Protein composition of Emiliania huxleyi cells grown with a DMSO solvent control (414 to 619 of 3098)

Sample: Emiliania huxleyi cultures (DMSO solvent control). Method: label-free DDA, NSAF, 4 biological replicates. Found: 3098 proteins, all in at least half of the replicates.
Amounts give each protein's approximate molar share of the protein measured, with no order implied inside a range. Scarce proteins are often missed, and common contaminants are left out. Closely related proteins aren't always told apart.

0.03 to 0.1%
gene	accession	name
A0A0D3IUX1	A0A0D3IUX1	DUF2061 domain-containing protein
AAT1	R1BPH5	Aspartate aminotransferase
atpE	Q4G3C9	ATP synthase epsilon chain, chloroplastic
ATPVD2	R1EJR7	Vacuolar H+-ATPase V1 sector, subunit D
CDKA	R1ECC9	Cdc2-like protein serine/threonine kinase
CYPA4	R1DBV4	Peptidyl-prolyl cis-trans isomerase
DYNL1	R1EF95	Dynein light chain
EMIHUDRAFT_101973	R1DZG7	CSD domain-containing protein
EMIHUDRAFT_103368	R1BYU2	Adaptor protein ClpS core domain-containing protein
EMIHUDRAFT_103401	R1DU53	KARI N-terminal Rossmann domain-containing protein
EMIHUDRAFT_104191	R1ET20	Uncharacterized protein
EMIHUDRAFT_108051	R1D5H9	K Homology domain-containing protein
EMIHUDRAFT_109298	R1CPI4	Uncharacterized protein
EMIHUDRAFT_109596	R1DQG9	Peptidyl-prolyl cis-trans isomerase
EMIHUDRAFT_122349	R1FPP6	Peripheral subunit-binding (PSBD) domain-containing protein
EMIHUDRAFT_199805	R1E1G3	ubiquitinyl hydrolase 1
EMIHUDRAFT_199993	R1FUC8	WW domain-containing protein
EMIHUDRAFT_200099	R1FKM7	Uncharacterized protein
EMIHUDRAFT_202168	R1F656	ubiquitinyl hydrolase 1
EMIHUDRAFT_202627	R1D9B3	Uncharacterized protein
EMIHUDRAFT_202828	R1DBD3	WIBG Mago-binding domain-containing protein
EMIHUDRAFT_204066	R1D306	O-methyltransferase dimerisation domain-containing protein
EMIHUDRAFT_204692	R1EM58	Phenylalanine tRNA synthtetase
EMIHUDRAFT_207361	R1CHC2	Uncharacterized protein
EMIHUDRAFT_210547	R1DZL8	Thioredoxin domain-containing protein
EMIHUDRAFT_215696	R1F2F9	Uncharacterized protein
EMIHUDRAFT_216564	R1D3N6	Light harvesting protein
EMIHUDRAFT_217660	R1D0H2	RNA-binding protein
EMIHUDRAFT_220968	R1B622	Ribosomal protein L7/L12 oligomerisation domain-containing protein
EMIHUDRAFT_235415	R1F438	Uncharacterized protein
EMIHUDRAFT_239549	R1E9V5	RRM domain-containing protein
EMIHUDRAFT_239930	R1CK00	GH16 domain-containing protein
EMIHUDRAFT_240795	R1EFX8	Translation elongation factor Tu
EMIHUDRAFT_251498	R1DUM5	Uncharacterized protein
EMIHUDRAFT_254142	R1CZI9	Mitochondrial processing peptidase alpha subunit
EMIHUDRAFT_257286	R1BCZ1	SAP domain-containing protein
EMIHUDRAFT_257405	R1DAG3	Uncharacterized protein
EMIHUDRAFT_257667	R1DIF4	Uncharacterized protein
EMIHUDRAFT_259662	R1CPS1	FAS1 domain-containing protein
EMIHUDRAFT_260252	R1FWV8	Uncharacterized protein
EMIHUDRAFT_309512	R1FIQ4	Dihydrolipoamide acetyltransferase component of pyruvate dehydrogenase complex
EMIHUDRAFT_311819	R1BJN4	Cytochrome c1
EMIHUDRAFT_314748	R1F1S8	Heat shock protein 60
EMIHUDRAFT_349981	R1E5F9	NAD(P)-binding domain-containing protein
EMIHUDRAFT_352299	R1FFN9	Nucleoid-associated protein
EMIHUDRAFT_352634	R1EZT6	ATP synthase gamma subunit
EMIHUDRAFT_355533	R1C7Y0	Translation initiation factor IF2/IF5 domain-containing protein
EMIHUDRAFT_356638	R1BW32	Chromatin target of PRMT1 protein C-terminal domain-containing protein
EMIHUDRAFT_356833	R1DGX8	Uncharacterized protein
EMIHUDRAFT_359239	R1BDS5	Pyruvate dehydrogenase E1 component subunit alpha
EMIHUDRAFT_360281	R1CPW4	Long-chain specific acyl-CoA dehydrogenase
EMIHUDRAFT_361718	R1DTR7	Uncharacterized protein
EMIHUDRAFT_361941	R1FWA3	Proteasome subunit beta type
EMIHUDRAFT_363433	R1DHQ1	SPFH domain-containing protein
EMIHUDRAFT_363813	R1FDT9	Peptidyl-prolyl cis-trans isomerase
EMIHUDRAFT_413744	R1DNF7	Ribosomal protein
EMIHUDRAFT_414292	R1D1S8	Proteasome activator PA28 C-terminal domain-containing protein
EMIHUDRAFT_414385	R1E3C2	Ubiquitin-fold modifier 1
EMIHUDRAFT_415924	R1CAZ6	Heat shock protein 90
EMIHUDRAFT_416247	R1E340	UBC core domain-containing protein
EMIHUDRAFT_416424	R1DPR2	Tubulin alpha chain
EMIHUDRAFT_417468	R1DUQ5	Gelsolin with villin headpeace
EMIHUDRAFT_418961	R1F6U2	GUN4-like domain-containing protein
EMIHUDRAFT_420555	R1BIU3	magnesium chelatase
EMIHUDRAFT_420632	R1D8F9	2-oxoglutarate reductase
EMIHUDRAFT_421356	R1F027	Cell division cycle protein 48
EMIHUDRAFT_421941	R1DLL7	Zeta-carotene desaturase, chloroplastic/chromoplastic
EMIHUDRAFT_422007	R1DYI5	Carbamoyl-phosphate synthase
EMIHUDRAFT_422986	R1DXI8	Obg-like ATPase 1
EMIHUDRAFT_423253	R1DNI3	DUF6938 domain-containing protein
EMIHUDRAFT_424731	R1EIN1	Uncharacterized protein
EMIHUDRAFT_426056	R1BXE3	Pyridoxine biosynthesis protein
EMIHUDRAFT_426672	R1D7A7	Divinyl chlorophyllide a 8-vinyl-reductase, chloroplastic
EMIHUDRAFT_427526	R1C2B5	Tryptophane synthase
EMIHUDRAFT_428425	R1BBB1	Pyruvate dehydrogenase E1, alpha subunit
EMIHUDRAFT_429394	R1DET5	30S ribosomal protein S15
EMIHUDRAFT_430527	R1CGV1	tryptophan--tRNA ligase
EMIHUDRAFT_432160	R1EJE6	Uncharacterized protein
EMIHUDRAFT_432606	R1DVE7	Succinate-semialdehyde dehydrogenase
EMIHUDRAFT_433073	R1BDA5	40S ribosomal protein S23
EMIHUDRAFT_433204	R1B8D1	Uncharacterized protein
EMIHUDRAFT_433368	R1EKI5	Uncharacterized protein
EMIHUDRAFT_433509	R1FX02	Catechol-O-methyltransferase
EMIHUDRAFT_433753	R1DPK6	Glycine cleavage system H protein
EMIHUDRAFT_434096	R1FIW4	Adaptor protein 1 medium subunit
EMIHUDRAFT_434211	R1F9M3	Proteasome subunit alpha type
EMIHUDRAFT_434266	R1DBE9	Ubiquitin-like domain-containing protein
EMIHUDRAFT_434327	R1D7S7	Rieske domain-containing protein
EMIHUDRAFT_434395	R1DZ98	6,7-dimethyl-8-ribityllumazine synthase
EMIHUDRAFT_434457	R1D3R4	Large ribosomal subunit protein uL18c
EMIHUDRAFT_434460	R1F420	Glucose-6-phosphate 1-epimerase
EMIHUDRAFT_434645	R1ERN3	Uncharacterized protein
EMIHUDRAFT_434980	R1EKK8	Uncharacterized protein
EMIHUDRAFT_435103	R1EUD0	Peptidylprolyl isomerase
EMIHUDRAFT_435404	R1ENS3	Uncharacterized protein
EMIHUDRAFT_435425	R1ENV3	Peptidylprolyl isomerase
EMIHUDRAFT_435504	R1CM30	EF-hand domain-containing protein
EMIHUDRAFT_435533	R1CN84	Putative peroxisomal membrane protein
EMIHUDRAFT_436305	R1E452	HIT domain-containing protein
EMIHUDRAFT_436908	R1E097	Amine oxidase domain-containing protein
EMIHUDRAFT_437270	R1DV19	Mitochondrial carrier protein
EMIHUDRAFT_437396	R1DD79	Uncharacterized protein
EMIHUDRAFT_438034	R1DM58	3-oxoacyl-[acyl-carrier-protein] synthase
EMIHUDRAFT_438529	R1BCK1	40S ribosomal protein S24
EMIHUDRAFT_438537	R1DFE0	Uncharacterized protein
EMIHUDRAFT_438676	R1DCM0	C2 domain-containing protein
EMIHUDRAFT_438904	R1B834	Diaminopimelate decarboxylase
EMIHUDRAFT_439085	R1EJ29	DJ-1/PfpI domain-containing protein
EMIHUDRAFT_439549	R1DZW9	Putative small nuclear ribonucleoprotein d2
EMIHUDRAFT_439740	R1DXH8	H+-translocating pyrophosphatase
EMIHUDRAFT_440267	R1DRQ1	TPM domain-containing protein
EMIHUDRAFT_440699	R1DMI0	CBS domain-containing protein
EMIHUDRAFT_440786	R1FR78	1-deoxy-D-xylulose-5-phosphate synthase
EMIHUDRAFT_440893	R1FQN2	Uncharacterized protein
EMIHUDRAFT_441122	R1DIG3	Uncharacterized protein
EMIHUDRAFT_441392	R1DEL6	Large ribosomal subunit protein eL14 domain-containing protein
EMIHUDRAFT_441403	R1F4Z0	phosphoglucomutase (alpha-D-glucose-1,6-bisphosphate-dependent)
EMIHUDRAFT_441563	R1FDE7	Eukaryotic translation initiation factor 3 subunit K
EMIHUDRAFT_441848	R1B4U8	MARVEL domain-containing protein
EMIHUDRAFT_442242	R1D7K3	SBPase
EMIHUDRAFT_442353	R1EVZ7	4-hydroxy-3-methylbut-2-en-1-yl diphosphate synthase (ferredoxin), chloroplastic
EMIHUDRAFT_442710	R1D3S9	Uncharacterized protein
EMIHUDRAFT_442798	R1D289	Proteasome subunit alpha type
EMIHUDRAFT_443440	R1EZK3	ABC transporter domain-containing protein
EMIHUDRAFT_443487	R1CSX2	PsbP C-terminal domain-containing protein
EMIHUDRAFT_443529	R1EH59	50S ribosomal protein L10
EMIHUDRAFT_443584	R1CHK6	Uncharacterized protein
EMIHUDRAFT_444197	R1E9A4	UBC core domain-containing protein
EMIHUDRAFT_444481	R1EKF1	Uncharacterized protein
EMIHUDRAFT_445562	R1E3P7	Tubulin alpha chain
EMIHUDRAFT_446110	R1DKS4	Glucose-6-phosphate isomerase
EMIHUDRAFT_446503	R1BB64	Uncharacterized protein
EMIHUDRAFT_446966	R1FPE3	Fructose-bisphosphatase
EMIHUDRAFT_447219	R1CRD4	Thioredoxin domain-containing protein
EMIHUDRAFT_448908	R1DWX5	Dihydrolipoamide acetyltransferase component of pyruvate dehydrogenase complex
EMIHUDRAFT_449195	R1F8V2	Uncharacterized protein
EMIHUDRAFT_449441	R1FCK1	RmlD-like substrate binding domain-containing protein
EMIHUDRAFT_449776	R1D521	Histidine kinase/HSP90-like ATPase domain-containing protein
EMIHUDRAFT_450514	R1EUN2	Succinate dehydrogenase flavo protein subunit,subunit A Fp subunit, mitochondrial
EMIHUDRAFT_450844	R1E249	Uncharacterized protein
EMIHUDRAFT_450994	R1E1C6	Uncharacterized protein
EMIHUDRAFT_451669	R1BZI2	Photosystem II Psb27 protein
EMIHUDRAFT_452430	R1BMW3	Uncharacterized protein
EMIHUDRAFT_452597	R1DPH4	Aconitate hydratase
EMIHUDRAFT_452973	R1BHC7	RanBD1 domain-containing protein
EMIHUDRAFT_453164	R1DB74	Uncharacterized protein
EMIHUDRAFT_453257	R1CZ33	Plastid lipid-associated protein/fibrillin conserved domain-containing protein
EMIHUDRAFT_453508	R1CUU3	Phenylalanine tRNA synthtetase
EMIHUDRAFT_453823	R1CQF0	Putative mitochondrial elongation factor
EMIHUDRAFT_453920	R1CPI1	Putative acyl-CoA dehydrogenase
EMIHUDRAFT_454120	R1E0G9	Aspartate-semialdehyde dehydrogenase
EMIHUDRAFT_454260	R1DY36	Pseudouridine synthase RsuA/RluA-like domain-containing protein
EMIHUDRAFT_456021	R1DB32	Large ribosomal subunit protein uL15
EMIHUDRAFT_458800	R1EE38	Glycerol-3-phosphate dehydrogenase NAD-dependent N-terminal domain-containing protein
EMIHUDRAFT_460128	R1DBT8	IBB domain-containing protein
EMIHUDRAFT_460274	R1D027	Uncharacterized protein
EMIHUDRAFT_461104	R1E3D4	Uncharacterized protein
EMIHUDRAFT_461595	R1BX65	Uncharacterized protein
EMIHUDRAFT_463191	R1F3K2	Uncharacterized protein
EMIHUDRAFT_464972	R1BPC9	Uncharacterized protein
EMIHUDRAFT_465005	R1DL43	PPPDE domain-containing protein
EMIHUDRAFT_465301	R1BKA6	Uncharacterized protein
EMIHUDRAFT_465373	R1BIX8	CobW C-terminal domain-containing protein
EMIHUDRAFT_465509	R1BFN3	Glutamine amidotransferase
EMIHUDRAFT_465924	R1BA20	Uncharacterized protein
EMIHUDRAFT_466106	R1CRW0	Uncharacterized protein
EMIHUDRAFT_467805	R1FJD6	Uncharacterized protein
EMIHUDRAFT_468608	R1F730	Ribosomal protein
EMIHUDRAFT_470533	R1DLX4	Glutamyl-tRNA synthetase
EMIHUDRAFT_49364	R1DHM9	CSD domain-containing protein
EMIHUDRAFT_54949	R1DTT2	Mitochondrial carrier protein
EMIHUDRAFT_58907	R1DHJ5	Putative glutaredoxin
EMIHUDRAFT_60245	R1CXH0	40S ribosomal protein S25
EMIHUDRAFT_62303	R1BC38	Dihydrolipoamide acetyltransferase component of pyruvate dehydrogenase complex
EMIHUDRAFT_631960	R1DU51	Uncharacterized protein
EMIHUDRAFT_65422	R1EHT6	40S ribosomal protein S28
EMIHUDRAFT_67636	R1E4Y4	Branchpoint-bridging protein
EMIHUDRAFT_68131	R1D9L5	Branched-chain amino acid aminotransferase
EMIHUDRAFT_70132	R1BIA9	Large ribosomal subunit protein uL24 C-terminal domain-containing protein
EMIHUDRAFT_70323	R1FQ88	Pyruvate kinase
EMIHUDRAFT_72821	R1F2T4	50S ribosomal protein L13
EMIHUDRAFT_73173	R1CYG5	Glutaredoxin
EMIHUDRAFT_73196	R1EE81	Cytochrome b-c1 complex subunit 6
EMIHUDRAFT_75941	R1E0X2	Peptidyl-prolyl cis-trans isomerase
EMIHUDRAFT_98480	R1FPX8	Uncharacterized protein
GAPN	R1CRY1	Glyceraldehyde-3-phosphate dehydrogenase
GDCT1	R1D0A3	Aminomethyltransferase
IDH1	R1CPY1	Isocitrate dehydrogenase, NADP-dependent
Lhcf23	R1EY91	Light harvesting protein
Lhcf3	R1D2Y4	Light harvesting protein
Lhcf31	R1F723	Light harvesting protein
Lhcf36	R1CQ26	Light-harvesting family
Lhcf46_1	R1DB89	Light harvesting protein
Lhcf5	R1FED1	Light harvesting protein
Lhcf69	R1DDZ6	Light harvesting protein
MAP1	R1DFB5	Membrane aminopeptidase I
minD	Q4G386	Putative septum site-determining protein MinD
MSRA2	R1E5X3	Methionine sulfoxide reductase
MVK1	R1D020	Mevalonate kinase
PABP1	R1DHZ4	Polyadenylate-binding protein
rpl20	Q4G3E9	Large ribosomal subunit protein bL20c
rps16	Q4G391	Small ribosomal subunit protein bS16c
rps17	Q4G357	Small ribosomal subunit protein uS17c
rps3	Q4G359	Small ribosomal subunit protein uS3c
TXR1	R1D5S9	Thioredoxin reductase
UROD1	R1G0H9	Uroporphyrinogen decarboxylase